== Stress-70 protein, mitochondrial (HSPA9), Homo sapiens [P38646] (entries 1 to 289 of 1445) ==

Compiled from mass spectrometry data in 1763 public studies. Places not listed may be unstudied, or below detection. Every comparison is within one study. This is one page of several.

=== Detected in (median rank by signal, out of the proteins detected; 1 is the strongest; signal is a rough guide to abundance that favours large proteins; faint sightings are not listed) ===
KMS-34 cells: rank 8 of 4700 (1 study)
Flp-In T-REx 293 cells: rank 12 of 8300 (1 study)
pancreatic cancer cells: rank 13 of 6300 (3 studies, 9 to 36)
Huh7 cells (Homo sapiens with MERS coronavirus): rank 14 of 6900 (1 study)
mammary epithelial and breast cancer cell lines: rank 12 of 4300 (1 study)
KM12L4a cells: rank 14 of 5600 (1 study)
pericytes (Homo sapiens with Severe acute respiratory syndrome coronavirus 2): rank 17 of 6500 (1 study)
pericytes (Homo sapiens with Human immunodeficiency virus 1 with Severe acute respiratory syndrome coronavirus 2): rank 17 of 6500 (1 study)
naive pluripotent stem cells: rank 14 of 4300 (1 study)
bladder cancer cell lines: rank 17 of 4900 (1 study)
fibroblasts (Homo sapiens with human cytomegalovirus): rank 20 of 6600 (1 study)
BT12 cells: rank 12 of 2400 (1 study)
proximal tubular epithelial cells: rank 20 of 6400 (1 study)
VL-17A cells: rank 20 of 6100 (1 study)
LS1034 cells: rank 23 of 7900 (1 study)
Huh7 cells (Homo sapiens with SARS coronavirus): rank 21 of 6500 (1 study)
gingival epithelial cells: rank 9 of 1100 (1 study)
breast cell lines: rank 13 of 2300 (1 study)
OVSAHO cells: rank 19 of 5000 (1 study)
THP-1 cells (Homo sapiens with Semliki Forest virus): rank 19 of 4900 (1 study)
Hep3B2.1-7 cells: rank 23 of 6600 (1 study)
Kasumi-1 cells: rank 19 of 4500 (3 studies, 18 to 28)
cultured cancer cells: rank 26 of 8300 (1 study)
MEG-01 cells: rank 25 of 7300 (2 studies, 24 to 26)
ovarian clear cell carcinoma cells: rank 23 of 6100 (1 study)
GSC456 glioblastoma stem cells: rank 25 of 7000 (1 study)
D283 Med cells: rank 30 of 9600 (1 study)
U1 cells (Homo sapiens with Human immunodeficiency virus 1): rank 25 of 6400 (1 study)
A549 cells (Homo sapiens with Simian adenovirus Y25 with Severe acute respiratory syndrome coronavirus 2): rank 25 of 6400 (1 study)
RKO cells: rank 23 of 5200 (9 studies, middle half 17 to 27)
AMO-1 cells: rank 20 of 3900 (2 studies, 16 to 24)
SNU-C5 cells (Homo sapiens with Escherichia coli): rank 31 of 9100 (1 study)
PLB-985 cells: rank 25 of 5900 (1 study)
1321N1 cells: rank 34 of 11000 (1 study)
NALM-6 cells: rank 30 of 8100 (1 study)
NCI-H292 cells: rank 15 of 2000 (1 study)
LS180 cells: rank 35 of 11000 (1 study)
SNU-C5 cells: rank 30 of 8000 (1 study)
SIG-M5 cells: rank 26 of 5800 (1 study)
VCaP cells: rank 27 of 6300 (2 studies, 8 to 46)
SF188 cells: rank 18 of 2800 (1 study)
451Lu cells: rank 22 of 4000 (1 study)
RC-K8 cells: rank 31 of 7800 (1 study)
KYSE-270 cells: rank 32 of 8300 (1 study)
Hs 578T cells: rank 27 of 5800 (1 study)
GP2d cells: rank 28 of 6200 (1 study)
293T cells (Homo sapiens with Severe acute respiratory syndrome coronavirus 2): rank 31 of 7600 (1 study)
OCI-AML2 cells: rank 26 of 5200 (2 studies, 18 to 35)
KBM-7 cells: rank 32 of 7500 (1 study)
LNCaP-abl cells: rank 16 of 1900 (1 study)
PSN1 cells: rank 35 of 8900 (1 study)
HFFF2 cells (Homo sapiens with Human betaherpesvirus 5): rank 31 of 6800 (1 study)
Calu-3 cells: rank 32 of 7400 (2 studies, 30 to 35)
BeWo b30 cells: rank 24 of 4000 (1 study)
LNCaP cells: rank 27 of 5000 (8 studies, middle half 22 to 52)
pancreatic neuroendocrine neoplasm: rank 32 of 7000 (1 study)
pluripotent stem cells: rank 29 of 5600 (1 study)
H4 cells: rank 28 of 5100 (1 study)
SK-MEL-28 cells: rank 33 of 7000 (2 studies, 31 to 35)
Huh7 cells (Homo sapiens with Severe acute respiratory syndrome coronavirus 2): rank 30 of 5900 (2 studies, 19 to 42)
SKM-1 cells: rank 31 of 6000 (1 study)
NCI-H929 cells: rank 37 of 8500 (1 study)
differentiated neural progenitor cells: rank 31 of 5900 (1 study)
SU.86.86 cells: rank 36 of 7900 (1 study)
UMRC-2 cells: rank 20 of 2400 (1 study)
T2 cells: rank 28 of 4700 (1 study)
OCI cells: rank 22 of 2900 (1 study)
pericytes: rank 34 of 6500 (1 study)
LUHMES cells: rank 29 of 4700 (2 studies, 18 to 40)
MEL202 R625G-DEG cells: rank 38 of 7900 (1 study)
NCI-H660 cells: rank 42 of 9500 (1 study)
osteosarcoma cells: rank 37 of 7100 (1 study)
astrocytes (Homo sapiens with Human immunodeficiency virus 1 with Severe acute respiratory syndrome coronavirus 2): rank 33 of 5600 (1 study)
Caco-2 cells (Homo sapiens with Severe acute respiratory syndrome coronavirus 2): rank 32 of 5100 (4 studies, 21 to 47)
retinal pigment epithelium: rank 38 of 7100 (1 study)
1BR3-hTERT cells: rank 39 of 7400 (1 study)
imBMEP-A cells: rank 27 of 3500 (1 study)
ML-2 cells: rank 35 of 5800 (1 study)
NCI-H23 cells: rank 34 of 5400 (2 studies, 17 to 52)
EOL-1 cells: rank 36 of 5900 (1 study)
OMM2.3 cells: rank 27 of 3300 (1 study)
Huh7 cells: rank 39 of 6900 (13 studies, middle half 31 to 95)
ME-1 cells: rank 36 of 5800 (1 study)
TT cells: rank 43 of 8100 (1 study)
SUIT-2.028 cells: rank 20 of 1700 (1 study)
OCI-AML5 cells: rank 37 of 5900 (1 study)
renal proximal tubular epithelial cells: rank 42 of 7500 (1 study)
renal proximal tubular epithelial cells (Homo sapiens with BK polyomavirus): rank 42 of 7500 (1 study)
gastric cancer cell lines: rank 42 of 7500 (1 study)
SD-1 cells: rank 37 of 5700 (1 study)
hematopoietic stem cells: rank 29 of 3500 (1 study)
H441 cells: rank 43 of 7600 (3 studies, 42 to 85)
stem cell-derived cerebral organoids: rank 37 of 5600 (1 study)
induced hepatocytes: rank 38 of 5900 (1 study)
UM-UC-3 cells: rank 32 of 4100 (2 studies, 21 to 43)
kidney tubules: rank 35 of 5000 (1 study)
TEX cells: rank 41 of 6800 (1 study)
A2780 cells: rank 39 of 6100 (4 studies, 12 to 57)
RPMI-8226 cells: rank 35 of 4900 (3 studies, 16 to 91)
OCI-Ly1 cells: rank 45 of 7900 (1 study)
HMC3 cells: rank 46 of 8100 (2 studies, 44 to 48)
valve interstitial cells: rank 45 of 7600 (1 study)
cancer cell lines: rank 44 of 6900 (2 studies, 35 to 52)
pancreatic cancer cell lines: rank 31 of 3500 (1 study)
WM-266-4 cells: rank 26 of 2500 (1 study)
low-grade serous ovarian carcinoma cell lines: rank 39 of 5500 (1 study)
Calu-3 cells (Homo sapiens with Severe acute respiratory syndrome coronavirus 2): rank 46 of 7400 (4 studies, 36 to 200)
SK-N-BE(2) cells: rank 43 of 6600 (2 studies, 39 to 47)
VM-Cub-1 cells: rank 26 of 2400 (1 study)
MIA PaCa-2 cells: rank 38 of 5100 (13 studies, middle half 24 to 42)
MCF7-TR cells: rank 19 of 1300 (1 study)
DKFZ-BT40 cells: rank 40 of 5600 (1 study)
Patu-T cells: rank 28 of 2800 (1 study)
UT-7 cells: rank 41 of 5900 (1 study)
RMG-1 cells: rank 27 of 2500 (1 study)
SW1463 cells: rank 50 of 8600 (1 study)
adrenal gland: rank 43 of 6300 (3 studies, 31 to 62)
WM239A cells: rank 46 of 7200 (1 study)
A549 cells (Homo sapiens with Human adenovirus C serotype 5): rank 41 of 5600 (1 study)
liver microtissues: rank 20 of 1300 (1 study)
293T cells: rank 40 of 5400 (2 studies, 29 to 52)
CHLA-266 cells: rank 29 of 2700 (1 study)
SKOV3-IP1 cells: rank 44 of 6300 (1 study)
iPSC-derived cardiac cells: rank 46 of 6800 (1 study)
A549-hACE2 cells (Homo sapiens with Severe acute respiratory syndrome coronavirus 2): rank 46 of 6700 (1 study)
A549-hACE2 cells: rank 46 of 6700 (1 study)
22Rv1 cells: rank 40 of 5100 (9 studies, middle half 28 to 62)
PL-21 cells: rank 43 of 5700 (1 study)
ACH-3P cells: rank 29 of 2600 (1 study)
MM6 cells: rank 44 of 5900 (1 study)
92-1 cells: rank 31 of 2900 (1 study)
HepAD38 cells: rank 38 of 4400 (1 study)
CD4+ CAR-T cells: rank 41 of 5100 (1 study)
astrocytes (Homo sapiens with Severe acute respiratory syndrome coronavirus 2): rank 43 of 5600 (1 study)
SW480 and SW620 cells: rank 35 of 3700 (1 study)
HCT-15 cells: rank 44 of 5900 (2 studies, 10 to 79)
embryonic stem cells: rank 49 of 7100 (6 studies, 20 to 130)
A549-ACE2 cells (Homo sapiens with Severe acute respiratory syndrome coronavirus 2): rank 44 of 5700 (3 studies, 40 to 190)
liver spheroids: rank 36 of 3700 (2 studies, 13 to 58)
myospheres: rank 29 of 2500 (1 study)
SK-N-BE(2) cells (Homo sapiens with Human alphaherpesvirus 3): rank 44 of 5600 (1 study)
RS4;11 cells: rank 45 of 5800 (1 study)
glioblastoma stem cells: rank 32 of 2900 (2 studies, 18 to 46)
choroid plexus organoids: rank 47 of 6300 (1 study)
OCI-AML3 cells: rank 39 of 4300 (3 studies, 27 to 230)
granulosa cells: rank 38 of 4000 (4 studies, 32 to 100)
SeAx cells: rank 35 of 3500 (1 study)
HK-2 cells: rank 40 of 4600 (2 studies, 19 to 62)
MDA-MB-435 cells: rank 27 of 2000 (1 study)
2102Ep cells: rank 34 of 3200 (1 study)
HEL92.1.7 cells: rank 46 of 5800 (1 study)
MCF7 and T47D cells: rank 52 of 7400 (1 study)
U-87 MG cells: rank 44 of 5200 (4 studies, 22 to 350)
KG-1 cells: rank 47 of 6000 (1 study)
giant cell tumor of bone cells: rank 51 of 7000 (1 study)
U-937 cells: rank 43 of 4900 (7 studies, 10 to 210)
HSC-6 cells: rank 35 of 3200 (1 study)
SNU-423 cells: rank 50 of 6600 (1 study)
UPMM3 cells: rank 35 of 3200 (1 study)
BT-549 cells: rank 48 of 5900 (4 studies, 23 to 110)
LM3 cells: rank 45 of 5300 (1 study)
KM12C cells: rank 51 of 6800 (1 study)
A549-ACE2 cells: rank 47 of 5700 (3 studies, 33 to 180)
KM12SM cells: rank 51 of 6700 (1 study)
HFFF-TERT fibroblasts (Homo sapiens with Human betaherpesvirus 5): rank 52 of 7000 (2 studies, 14 to 91)
induced pluripotent stem cells: rank 52 of 7000 (20 studies, middle half 39 to 72)
C-28/I2 cells: rank 39 of 3800 (1 study)
SK-N-SH cells (Homo sapiens with Severe acute respiratory syndrome coronavirus 2): rank 43 of 4600 (1 study)
GAMG cells: rank 53 of 7000 (2 studies, 45 to 61)
kidney tubular epithelial cells: rank 61 of 9200 (1 study)
OV231 cells: rank 54 of 7200 (1 study)
UPMD2 cells: rank 36 of 3200 (1 study)
HAP1 cells: rank 54 of 7000 (12 studies, middle half 34 to 130)
PNT1A cells: rank 47 of 5300 (1 study)
Mono-Mac-6 cells: rank 50 of 6000 (1 study)
C3A cells: rank 38 of 3400 (1 study)
HepG2 cells: rank 50 of 5800 (21 studies, middle half 32 to 62)
JeKo-1 cells: rank 49 of 5500 (1 study)
RH36 cells: rank 43 of 4300 (1 study)
prostate cancer cells: rank 44 of 4500 (4 studies, 17 to 87)
N/TERT-1 keratinocytes: rank 55 of 6900 (1 study)
iPSC-derived neural cells: rank 61 of 8300 (1 study)
T-REx-293 cells: rank 56 of 7100 (2 studies, 26 to 87)
urothelial tumor cells: rank 41 of 3700 (1 study)
Expi293F cells: rank 40 of 3400 (1 study)
HBLAK cells: rank 34 of 2400 (1 study)
Ewing sarcoma cells: rank 60 of 7300 (1 study)
SiHa cells (Homo sapiens with Human papillomavirus type 16): rank 44 of 3900 (1 study)
metastatic tumor: rank 32 of 2100 (1 study)
H1299 cells: rank 60 of 7300 (3 studies, 23 to 72)
tumor: rank 56 of 6200 (1 study)
patient-derived tumoroids: rank 58 of 6600 (1 study)
AsPC-1 cells: rank 45 of 4000 (3 studies, 39 to 62)
HK-2 cells (Homo sapiens with Severe acute respiratory syndrome coronavirus 2): rank 47 of 4300 (1 study)
Caco-2 cells: rank 48 of 4500 (7 studies, 20 to 77)
SET-2 cells: rank 55 of 5900 (1 study)
urothelial cells (Homo sapiens with BK polyomavirus): rank 62 of 7500 (1 study)
SW1710 cells: rank 36 of 2500 (1 study)
kidney tubulointerstitium: rank 60 of 6800 (1 study)
MCF10A cells: rank 49 of 4500 (10 studies, middle half 35 to 62)
BPH1 cells: rank 29 of 1600 (1 study)
oocytes: rank 32 of 1900 (1 study)
acute myeloid leukemia cells: rank 48 of 4300 (1 study)
embryoid bodies: rank 63 of 7200 (1 study)
AC16 cells (Homo sapiens with Severe acute respiratory syndrome coronavirus 2): rank 49 of 4400 (1 study)
LS174T cells: rank 51 of 4700 (2 studies, 39 to 63)
MD55A3 cells: rank 65 of 7700 (1 study)
PL45 cells: rank 37 of 2500 (1 study)
urothelial cells: rank 65 of 7500 (1 study)
IGROV1 cells: rank 54 of 5200 (1 study)
cervical squamous cell carcinoma cells: rank 60 of 6300 (1 study)
iPSC-derived retinal pigment epithelium: rank 66 of 7600 (1 study)
urothelial tumoroids: rank 47 of 3800 (1 study)
MDA-MB-468 cells: rank 57 of 5600 (5 studies, 44 to 180)
HCT116 cells: rank 54 of 5100 (34 studies, middle half 37 to 63)
A549 cells: rank 60 of 6200 (33 studies, middle half 38 to 100)
THP-1 macrophages (Homo sapiens with Vaccinia virus): rank 65 of 7200 (1 study)
T47D cells: rank 50 of 4300 (8 studies, middle half 39 to 60)
K562 cells: rank 60 of 5900 (24 studies, middle half 37 to 82)
OKF6/TERT1 cells: rank 50 of 4100 (1 study)
MRC-5 cells (Homo sapiens with Simian adenovirus Y25 with Severe acute respiratory syndrome coronavirus 2): rank 60 of 5900 (1 study)
PANC-1 cells: rank 48 of 3800 (10 studies, middle half 40 to 64)
THP-1 cells: rank 52 of 4400 (18 studies, middle half 41 to 89)
JJN-3 cells: rank 72 of 8400 (1 study)
A1847 cells: rank 52 of 4400 (1 study)
1411H cells: rank 36 of 2100 (1 study)
NCM460 cells: rank 29 of 1300 (1 study)
bone marrow stromal stem cells: rank 48 of 3700 (1 study)
CuFi-5 cells: rank 48 of 3700 (1 study)
A673 cells: rank 62 of 5900 (2 studies, 57 to 66)
HFF-1 cells (Homo sapiens with Human betaherpesvirus 5): rank 57 of 5100 (1 study)
KM12 cells: rank 60 of 5500 (2 studies, 20 to 99)
UPMM2 cells: rank 44 of 3000 (1 study)
HD-MB03 cells: rank 53 of 4300 (2 studies, 41 to 65)
fibroblasts (Homo sapiens with Human betaherpesvirus 5): rank 67 of 6900 (1 study)
trophoblast stem cells: rank 58 of 5200 (2 studies, 49 to 68)
Panc 10.05 cells: rank 60 of 5500 (1 study)
SK-N-SH cells: rank 47 of 3300 (1 study)
DU145 cells: rank 64 of 6200 (2 studies, 38 to 91)
NB1 cells: rank 75 of 8300 (2 studies, 34 to 120)
hepatic stellate cells: rank 67 of 6400 (1 study)
H1688 cells: rank 39 of 2200 (1 study)
HSMM-C3 cells: rank 54 of 4100 (1 study)
SUIT-2 cells: rank 40 of 2300 (2 studies, 39 to 42)
OMM2.5 cells: rank 49 of 3400 (1 study)
MOLT-4 cells: rank 64 of 5600 (2 studies, 38 to 89)
MM.1S cells: rank 64 of 5600 (8 studies, middle half 45 to 76)
H460 cells: rank 59 of 4800 (2 studies, 35 to 83)
KURAMOCHI cells: rank 61 of 5100 (1 study)
NB4 cells: rank 60 of 4900 (2 studies, 52 to 68)
COR-L24 cells: rank 79 of 8500 (1 study)
lymphoma cell lines: rank 82 of 9100 (1 study)
CD34+ hematopoietic stem/progenitor cells: rank 72 of 7000 (1 study)
RD cells (Homo sapiens with Enterovirus A71): rank 44 of 2600 (1 study)
LNCaP AI cells: rank 71 of 6700 (1 study)
DKFZ-BT66 cells: rank 66 of 5700 (1 study)
colorectal cancer organoids: rank 60 of 4600 (4 studies, 24 to 140)
SW48 cells: rank 51 of 3400 (1 study)
Hs 766T cells: rank 43 of 2400 (2 studies, 42 to 44)
MV4-11 cells: rank 70 of 6300 (6 studies, 32 to 180)
SCC13 cells: rank 58 of 4400 (1 study)
SW620 cells: rank 63 of 5000 (6 studies, 28 to 100)
bone marrow plasma cells: rank 62 of 4900 (2 studies, 47 to 78)
DLD-1 cells: rank 55 of 3800 (9 studies, middle half 42 to 88)
ES-2 cells: rank 62 of 4800 (1 study)
adrenal medulla: rank 44 of 2400 (1 study)
JHOC-5 cells: rank 74 of 6900 (2 studies, 64 to 84)
SCC-25 cells: rank 51 of 3300 (1 study)
Ramos cells: rank 60 of 4500 (5 studies, 23 to 120)
Ewing sarcoma xenograft tumors (Homo sapiens with Mus musculus): rank 67 of 5600 (1 study)
testis: rank 56 of 3900 (2 studies, 52 to 60)
HEK293T cells: rank 62 of 4700 (50 studies, middle half 40 to 110)
MDA-MB-436 cells: rank 37 of 1600 (1 study)
lymphoblastoid cells: rank 55 of 3600 (2 studies, 40 to 70)
PC-3 and PC-3M cells: rank 47 of 2600 (1 study)
differentiated neurons: rank 52 of 3200 (1 study)
A549 cells (Homo sapiens with Severe acute respiratory syndrome coronavirus 2): rank 58 of 4100 (4 studies, 56 to 120)
enteroids: rank 73 of 6300 (1 study)
HFFF-TERT fibroblasts (Homo sapiens with Vaccinia virus): rank 77 of 6900 (2 studies, 75 to 79)
SK-MEL-2 cells: rank 75 of 6600 (1 study)
iPSC-derived endothelial cells: rank 76 of 6700 (1 study)
EGI-1 cells: rank 71 of 5800 (1 study)
SQ20B cells: rank 53 of 3200 (1 study)
colon cancer cells: rank 73 of 6100 (1 study)
SaOS-2 cells: rank 78 of 7000 (1 study)
HaCaT cells (Homo sapiens with Human alphaherpesvirus 1): rank 71 of 5800 (1 study)
tumor pericytes: rank 70 of 5600 (1 study)
CaOV3 cells: rank 67 of 5000 (1 study)
PC-3 cells: rank 72 of 5800 (10 studies, middle half 60 to 99)